## Gallus gallus BRD7 – Bromodomain-containing protein 7 [E1BQ83]

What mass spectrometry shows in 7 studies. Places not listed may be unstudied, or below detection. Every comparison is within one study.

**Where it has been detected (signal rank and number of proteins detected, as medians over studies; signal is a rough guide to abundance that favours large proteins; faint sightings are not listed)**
• bursa of Fabricius (Gallus gallus with Reticuloendotheliosis virus) [#2100 of 5600 (1 study)]
• DT40 cells [#3100 of 6100 (1 study)]
• midbrain [#3100 of 5800 (1 study)]

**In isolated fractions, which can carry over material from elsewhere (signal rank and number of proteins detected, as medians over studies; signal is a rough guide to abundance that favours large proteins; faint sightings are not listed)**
• cultured cells, chromosome scaffold [#35 of 300 (1 study)]
• DT40 cells, chromatin [#1000 of 4200 (1 study)]

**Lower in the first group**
• chondrogenic micromass cultures from chicken embryonic limb bud chondroprogenitor cells; day 6 vs day 1 of chondrogenic culture: 2.9× (n=3)

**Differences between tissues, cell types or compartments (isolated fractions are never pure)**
• Gallus gallus embryo cells; migrasomes (collagen) vs cell body: 1.8× lower (n=3)
• Gallus gallus embryo cells; migrasomes (trypsin) vs cell body: 2.1× lower (n=2)